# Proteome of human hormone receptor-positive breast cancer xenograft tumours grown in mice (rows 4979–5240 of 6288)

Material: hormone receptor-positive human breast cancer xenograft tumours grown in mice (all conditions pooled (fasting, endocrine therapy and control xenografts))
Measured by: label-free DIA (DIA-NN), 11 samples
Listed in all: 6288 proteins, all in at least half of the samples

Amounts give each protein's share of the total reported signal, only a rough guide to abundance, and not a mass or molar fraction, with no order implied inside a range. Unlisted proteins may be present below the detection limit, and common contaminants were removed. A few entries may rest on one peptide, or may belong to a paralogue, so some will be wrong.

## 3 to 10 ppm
ABLIM1; ACYP2; ADGRG1; AFF4; AGFG2; AGPAT1; AGPS; ANAPC2; ANK1/ANK3; ANK2/AFG3L2; ANKS1A; AP4M1; AP5S1; ARB2A; ARFGEF1; ARHGAP5.
ARSA; ARVCF; B4GAT1; BABAM2; BAG2; BCL7B; BECN1; BIN2; BLTP3A; BMP7; BNIP3; C19orf47; C1D; CACTIN; CADM1; CCDC90B.
CDC23; CDK13; CENPH; CFAP36; CHD8; CHPF2; CNNM4; COBLL1; CP; CPPED1; CRELD1; CRTC1; CTSH; CTTNBP2NL; CTU1; CYB561.
DCDC2; DEF6; DENND6A; DNAJA4; DSC2; DTNA; DTWD2; DYNLT3; DYSF; ELF2; ENGASE; EP300; ERI1; ESPN; EYA3; FAM241A.
FAM3A; FAM76B; FARP1; FBXO2; FBXO3; FIGNL1; FNDC3A; FNTA; FSAF1; FTCDNL1; GALC; GALNS; GFER; GINS1; GLRX; GMNN.
GOLM2; GPR107; GTF2E1; GTF2H3; GTF3A; HABP4; HELZ; HERC1; HERPUD1; HMOX1; HNRNPCL3/HNRNPCL1/HNRNPCL4; HPS6; HSD17B13; HSP90AA4P; IFI6; IKBKB.
INCENP; INTS14; INTS9; IRS2; KAT8; KATNB1; KDM4A; KEAP1; KHDC4; KIAA0319L; KMT2D; KNTC1; LACTB2; LAMA2; LIMD1; LRRFIP2.
LTV1; LZIC; MAD2L2; MAGED1; MAP4K3; MAP7D3; MCUR1; MED24; MED25; MED29; MED8; METTL5; MGA; MIEF1; MIOS; MLKL.
MPP7; MRM3; MRPL35; MYLK; NAXD; NCK2/NCK1; NCKIPSD; NCOA6; NDUFA11; NDUFAF4; NEDD1; NEK9; NFKBIE; NFXL1; NFYA; NME6.
NMNAT1; NOL8; NOTCH2; NR2C2; NR2F2; NRBF2; NSD1; NUB1; NUBP1; NUDT16; NUP42; OSBPL11; P4HA3; PALM2AKAP2; PARP12; PDCL.
PEX1; PHF3; PHKG2; PHLDA3; PI4KB; PIAS2; PKN2; PLCD3; POLDIP2; POLR1H; POLR3K; POMP; POMT1; PPP2R1B; PROM2; PSEN1.
PTGR3; PTPN9; PTPRC; RAB32; RAPGEF6; RARS2; RBMX2; REPIN1; RETREG3; REXO4; RPUSD2; RRP7A; RXRB; SAG/ARRB1; SAMD4B; SAMD9.
SDHAF2; SEC22A; SEMA4C; SFXN2; SH3KBP1; SIRT7; SIVA1; SLC12A7; SLC25A25; SLC38A10; SLC38A2; SMC6; SMG7; SMTN; SNX7; SPC25.
SRCAP; SRGAP1; SSNA1; ST8SIA4; STIM1; STMN3; STRIP1; STX8; SUZ12; SYTL4; TAF7; TBC1D1; TBCK; TELO2; TFCP2/UBP1; TGFBR1.
THAP11; THBS3; TLK1; TM9SF2; TMC4; TMEM106B; TMX2; TONSL; TOPBP1; TOR2A; TP53I11; TRABD; TRAPPC9; TRIM36; TRIM37; TUT1.
TXNDC15; TXNRD3; UBL3; UNC119; USP16; USP3; USP4; VARS2; VGLL4; VIPAS39; VPS50; WDFY1; WIPI1; XRN1; YIF1B; ZBTB21.
ZFP36L1; ZFP62; ZFYVE1; ZFYVE21; ZNF579; ZNF592.